**Akkermansia muciniphila leuB (3-isopropylmalate dehydrogenase) [B2UQ84]**

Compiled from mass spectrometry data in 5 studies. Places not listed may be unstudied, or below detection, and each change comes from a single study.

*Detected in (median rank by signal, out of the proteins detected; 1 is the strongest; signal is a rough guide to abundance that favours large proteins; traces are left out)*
  cultured cells; no. 480 of 1400 (3 studies, 410 to 560)
  feces (Mus musculus with Bacteroides caecimuris with Akkermansia muciniphila); no. 2600 of 3900 (1 study)

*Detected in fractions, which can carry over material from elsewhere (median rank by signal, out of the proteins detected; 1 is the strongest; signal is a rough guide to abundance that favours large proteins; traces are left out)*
  cultured cells, EV-free supernatant; no. 130 of 1000 (1 study)

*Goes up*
  feces of gnotobiotic mice colonized with Bacteroides caecimuris | added Akkermansia muciniphila vs Bacteroides caecimuris alone, in control mice | quantified only in wild type, +Akkermansia (n=6)

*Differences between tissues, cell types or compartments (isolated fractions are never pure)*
  secreted fractions of Akkermansia muciniphila culture medium | extracellular vesicles vs EV-free supernatant | 6× lower (n=3)